# At1g13470 Protein of unknown function (DUF1262), Arabidopsis thaliana [AT1G13470]

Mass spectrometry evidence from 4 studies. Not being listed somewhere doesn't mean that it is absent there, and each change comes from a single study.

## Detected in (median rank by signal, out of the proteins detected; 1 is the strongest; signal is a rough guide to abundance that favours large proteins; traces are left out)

* whole plant  rank 2600 of 4300 (1 study)

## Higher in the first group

* leaves of mature rosette of Arabidopsis thaliana | ciaf1-1 mutant vs wild type Col-0 | 1.3-fold (n=2)
* leaves of 28-day-old Arabidopsis thaliana plants | pNHP1 line vs wild type | 15-fold (n=3)
* leaves of 28-day-old Arabidopsis thaliana plants | pNHP2 line vs wild type | 15-fold (n=3)

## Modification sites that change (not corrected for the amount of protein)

* K190 ubiquitination (K-ε-GG) (AT1G13470): 10-day-old Arabidopsis thaliana seedlings | dexamethasone (10 µM, 6 h, VND7 induction) vs mock, in VND7-VP16-GR line | 11-fold higher (n=4)
* K279 ubiquitination (K-ε-GG) (AT1G13470): 10-day-old Arabidopsis thaliana seedlings | dexamethasone (10 µM, 6 h, VND7 induction) vs mock, in VND7-VP16-GR line | 4-fold higher (n=4)
* K48 ubiquitination (K-ε-GG) (AT1G13470): 10-day-old Arabidopsis thaliana seedlings | dexamethasone (10 µM, 6 h, VND7 induction) vs mock, in VND7-VP16-GR line | 4.8-fold higher (n=4)